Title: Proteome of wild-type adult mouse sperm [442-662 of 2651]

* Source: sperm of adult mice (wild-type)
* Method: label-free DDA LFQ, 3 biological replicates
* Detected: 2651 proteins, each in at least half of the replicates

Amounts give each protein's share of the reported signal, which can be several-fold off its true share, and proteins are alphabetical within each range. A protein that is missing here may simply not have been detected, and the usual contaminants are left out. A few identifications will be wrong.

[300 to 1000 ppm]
symbol,description
Ace3,Angiotensin-converting enzyme-like protein Ace3
Adam24,Disintegrin and metalloproteinase domain-containing protein 24
Akr1a1,Aldo-keto reductase family 1 member A1
Aldh4a1,"Delta-1-pyrroline-5-carboxylate dehydrogenase, mitochondrial"
Bpnt1,"3'(2'),5'-bisphosphate nucleotidase 1"
Calu,Calumenin
Cdc42,Cell division control protein 42 homolog
Ceacam10,Cell adhesion molecule CEACAM10
Cfl1,Cofilin-1
Crip1,Cysteine-rich protein 1
Cutc,Copper homeostasis protein cutC homolog
Ddost,Dolichyl-diphosphooligosaccharide--protein glycosyltransferase 48 kDa subunit
Defb26,Beta-defensin
Defb30,Beta-defensin 30
Defb47,Beta-defensin 41
Dnaja4,DnaJ homolog subfamily A member 4
Echs1,"Enoyl-CoA hydratase, mitochondrial"
Eci1,"Enoyl-CoA delta isomerase 1, mitochondrial"
Erlin2,Erlin-2
Esd,S-formylglutathione hydrolase
Etfa,"Electron transfer flavoprotein subunit alpha, mitochondrial"
Foxred1,FAD-dependent oxidoreductase domain-containing protein 1
Fundc2b,FUN14 domain containing 2B
G6pdx,Glucose-6-phosphate 1-dehydrogenase X
Gcsh,"Glycine cleavage system H protein, mitochondrial"
Hnrnpa2b1,Heterogeneous nuclear ribonucleoproteins A2/B1
Hnrnpa3,Heterogeneous nuclear ribonucleoprotein A3
Hsp90ab1,Heat shock protein HSP 90-beta
Hspa8,Heat shock cognate 71 kDa protein
Htra2,"Serine protease HTRA2, mitochondrial"
Hyou1,Hypoxia up-regulated protein 1
Ivd,"Isovaleryl-CoA dehydrogenase, mitochondrial"
Kgd4,Alpha-ketoglutarate dehydrogenase component 4
Lrpap1,Alpha-2-macroglobulin receptor-associated protein
Ly6g5b,Lymphocyte antigen 6 complex locus protein G5b
Mmel1,Membrane metallo-endopeptidase-like 1
Ndufa12,NADH dehydrogenase [ubiquinone] 1 alpha subcomplex subunit 12
Ndufs1,"NADH-ubiquinone oxidoreductase 75 kDa subunit, mitochondrial"
Ndufs2,"NADH dehydrogenase [ubiquinone] iron-sulfur protein 2, mitochondrial"
Ndufs7,"NADH dehydrogenase [ubiquinone] iron-sulfur protein 7, mitochondrial"
Nedd8,Ubiquitin-like protein NEDD8
Nherf1,Na(+)/H(+) exchange regulatory cofactor NHE-RF1
Phb1,Prohibitin 1
Pls3,Plastin-3
Ppm1b,Protein phosphatase 1B
Prdx2,Peroxiredoxin-2
Prep,Prolyl endopeptidase
Prkar1a,cAMP-dependent protein kinase type I-alpha regulatory subunit
Psmc3,26S proteasome regulatory subunit 6A
Psmd1,26S proteasome non-ATPase regulatory subunit 1
Psmd13,26S proteasome non-ATPase regulatory subunit 13
Psmd14,26S proteasome non-ATPase regulatory subunit 14
Psmd6,26S proteasome non-ATPase regulatory subunit 6
Psmd7,26S proteasome non-ATPase regulatory subunit 7
Rcn1,Reticulocalbin-1
Rpn2,Dolichyl-diphosphooligosaccharide--protein glycosyltransferase subunit 2
Rps12,Small ribosomal subunit protein eS12
Rps18,Small ribosomal subunit protein uS13
Spa17,Sperm surface protein Sp17
Spata33,Spermatogenesis-associated protein 33
Tecr,Very-long-chain enoyl-CoA reductase
Tmed9,Transmembrane emp24 domain-containing protein 9
Tmem205,Transmembrane protein 205
Uchl1,Ubiquitin carboxyl-terminal hydrolase isozyme L1
Ugp2,UTP--glucose-1-phosphate uridylyltransferase
Vamp3,Vesicle-associated membrane protein 3
Vapa,Vesicle-associated membrane protein-associated protein A

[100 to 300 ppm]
gene_name,protein_name
Abhd11,sn-1-specific diacylglycerol lipase ABHD11
Acad9,"Complex I assembly factor ACAD9, mitochondrial"
Acat2,"Acetyl-CoA acetyltransferase, cytosolic"
Acot13,Acyl-coenzyme A thioesterase 13
Acyp1,Acylphosphatase-1
Adam32,Disintegrin and metalloproteinase domain-containing protein 32
Afg3l2,Mitochondrial inner membrane m-AAA protease component AFG3L2
Ahctf1,Protein ELYS
Akap4,A-kinase anchor protein 4
Aldh5a1,"Succinate-semialdehyde dehydrogenase, mitochondrial"
Aldoart1,Fructose-bisphosphate aldolase
Amt,"Aminomethyltransferase, mitochondrial"
Angel2,Protein angel homolog 2
Anxa5,Annexin A5
Apoa1,Apolipoprotein A-I
Apoh,Beta-2-glycoprotein 1
Arhgdia,Rho GDP-dissociation inhibitor 1
Armt1,Damage-control phosphatase ARMT1
Art3,Ecto-ADP-ribosyltransferase 3
Atox1,Copper transport protein ATOX1
Atp1a1,Sodium/potassium-transporting ATPase subunit alpha-1
Atp5mg,"ATP synthase F(0) complex subunit g, mitochondrial"
Atp8b3,Phospholipid-transporting ATPase IK
Blmh,Bleomycin hydrolase
C4bpa,C4b-binding protein
Cabyr,Calcium-binding tyrosine phosphorylation-regulated protein
Cand1,Cullin-associated NEDD8-dissociated protein 1
Cbs,Cystathionine beta-synthase
Cd109,CD109 antigen
Cd55,"Complement decay-accelerating factor, GPI-anchored"
Cd59b,CD59B glycoprotein
Cmtm2b,CKLF-like MARVEL transmembrane domain-containing protein 2B
Cnn1,Calponin-1
Cnpy2,Protein canopy homolog 2
Csnk1a1,Casein kinase I isoform alpha
Csnk1g2,Casein kinase I isoform gamma-2
Csnk2a2,Casein kinase II subunit alpha'
Cul3,Cullin-3
Defb18,Beta-defensin 18
Dhrs1,Dehydrogenase/reductase SDR family member 1
Diablo,Diablo IAP-binding mitochondrial protein
Dlst,"Dihydrolipoyllysine-residue succinyltransferase component of 2-oxoglutarate dehydrogenase complex, mitochondrial"
Dmac2l,"ATP synthase subunit s, mitochondrial"
Dpp3,Dipeptidyl peptidase 3
Dstn,Destrin
Dtymk,Thymidylate kinase
Eef2,Elongation factor 2
Emb,Embigin
Eppin,Eppin
Fxn,"Frataxin, mitochondrial"
Ganab,Neutral alpha-glucosidase AB
Glul,Glutamine synthetase
Gm2a,Ganglioside GM2 activator
Gml2,Glycosylphosphatidylinositol anchored molecule like 2
Gng5,Guanine nucleotide-binding protein G(I)/G(S)/G(O) subunit gamma-5
Gnpda1,Glucosamine-6-phosphate deaminase 1
Grn,Progranulin
Gstk1,Glutathione S-transferase kappa 1
H1-6,Histone H1t
Hadh,"Hydroxyacyl-coenzyme A dehydrogenase, mitochondrial"
Hagh,"Hydroxyacylglutathione hydrolase, mitochondrial"
Hbb-b1,Hemoglobin subunit beta-1
Hdhd2,Haloacid dehalogenase-like hydrolase domain-containing protein 2
Hdhd5,Haloacid dehalogenase-like hydrolase domain-containing 5
Hexb,Beta-hexosaminidase subunit beta
Hint2,Adenosine 5'-monophosphoramidase HINT2
Idh2,"Isocitrate dehydrogenase [NADP], mitochondrial"
Igbp1b,Immunoglobulin-binding protein 1b
Ighg2c,Immunoglobulin heavy constant gamma 2C
Itm2b,Integral membrane protein 2B
Lcn12,Epididymal-specific lipocalin-12
Lmna,Prelamin-A/C
Lrriq1,Leucine-rich repeat- and IQ domain-containing protein 1
Ltf,Lactotransferrin
Macrod1,ADP-ribose glycohydrolase MACROD1
Magea14,1700080O16Rik protein
Man2c1,Alpha-mannosidase 2C1
Me2,"NAD-dependent malic enzyme, mitochondrial"
Mecr,"Enoyl-[acyl-carrier-protein] reductase, mitochondrial"
Myh11,Myosin-11
Nagk,N-acetyl-D-glucosamine kinase
Ndufa10,"NADH dehydrogenase [ubiquinone] 1 alpha subcomplex subunit 10, mitochondrial"
Ndufa4,Cytochrome c oxidase subunit NDUFA4
Ndufa5,NADH dehydrogenase [ubiquinone] 1 alpha subcomplex subunit 5
Ndufa7,NADH dehydrogenase [ubiquinone] 1 alpha subcomplex subunit 7
Ndufa8,NADH dehydrogenase [ubiquinone] 1 alpha subcomplex subunit 8
Ndufa9,"NADH dehydrogenase [ubiquinone] 1 alpha subcomplex subunit 9, mitochondrial"
Ndufb1,NADH dehydrogenase [ubiquinone] 1 beta subcomplex subunit 1
Ndufc2,NADH dehydrogenase [ubiquinone] 1 subunit C2
Ndufs3,"NADH dehydrogenase [ubiquinone] iron-sulfur protein 3, mitochondrial"
Ndufs6,"NADH dehydrogenase [ubiquinone] iron-sulfur protein 6, mitochondrial"
Ndufs8,"NADH dehydrogenase [ubiquinone] iron-sulfur protein 8, mitochondrial"
Nit1,Deaminated glutathione amidase
Nsdhl,"Sterol-4-alpha-carboxylate 3-dehydrogenase, decarboxylating"
Nsfl1c,NSFL1 cofactor p47
Nutf2,Nuclear transport factor 2
Odf2,Outer dense fiber protein 2
Pate7,Prostate and testis expressed 7
Pc,"Pyruvate carboxylase, mitochondrial"
Pcyox1,Prenylcysteine oxidase 1
Pdha1,"Pyruvate dehydrogenase E1 component subunit alpha, somatic form, mitochondrial"
Pdzk1,Na(+)/H(+) exchange regulatory cofactor NHE-RF3
Pgam1,Phosphoglycerate mutase 1
Phpt1,14 kDa phosphohistidine phosphatase
Plb1,"Phospholipase B1, membrane-associated"
Ppa2,"Inorganic pyrophosphatase 2, mitochondrial"
Ppef1,Serine/threonine-protein phosphatase with EF-hands 1
Ppp1r2,Protein phosphatase inhibitor 2
Ppp2r1a,Serine/threonine-protein phosphatase 2A 65 kDa regulatory subunit A alpha isoform
Prdx4,Peroxiredoxin-4
Prmt5,Protein arginine N-methyltransferase 5
Prom1,Prominin-1
Prom2,Prominin-2
Prpsap2,Phosphoribosyl pyrophosphate synthase-associated protein 2
Prss52,Serine protease 52
Prss54,Inactive serine protease 54
Psmd3,26S proteasome non-ATPase regulatory subunit 3
Ptchd3,Patched domain-containing protein 3
Ptpmt1,Phosphatidylglycerophosphatase and protein-tyrosine phosphatase 1
Rab1a,Ras-related protein Rab-1A
Rhoa,Transforming protein RhoA
Rpl15,Large ribosomal subunit protein eL15
Rpl5,Large ribosomal subunit protein uL18
Rpl6,Large ribosomal subunit protein eL6
Rplp2,Large ribosomal subunit protein P2
Rps15a,Small ribosomal subunit protein uS8
Rps16,Small ribosomal subunit protein uS9
Rps19,Small ribosomal subunit protein eS19
Rps2,Small ribosomal subunit protein uS5
Rps3,Small ribosomal subunit protein uS3
Rps4x,Small ribosomal subunit protein eS4
S100a11,Protein S100-A11
Slc25a4,ADP/ATP translocase 1
Snd1,Staphylococcal nuclease domain-containing protein 1
Spag6,Sperm-associated antigen 6
Spata18,Mitochondria-eating protein
Spcs2,Signal peptidase complex subunit 2
Spink11,Serine protease inhibitor Kazal-type 11
Tex29,Testis-expressed protein 29
Tkt,Transketolase
Tmed3,Transmembrane emp24 domain-containing protein 3
Tpm2,Tropomyosin beta chain
Tpt1,Translationally-controlled tumor protein
Trim69,E3 ubiquitin-protein ligase TRIM69
Tssk1b,Testis-specific serine/threonine-protein kinase 1
Tssk4,Testis-specific serine/threonine-protein kinase 4
Txn,Thioredoxin
Txn2,"Thioredoxin, mitochondrial"
Uba1,Ubiquitin-like modifier-activating enzyme 1
Usp7,Ubiquitin carboxyl-terminal hydrolase 7
Vdac3,Non-selective voltage-gated ion channel VDAC3
Wbp2nl,Postacrosomal sheath WW domain-binding protein
Wdr77,Methylosome protein WDR77
Ywhae,14-3-3 protein epsilon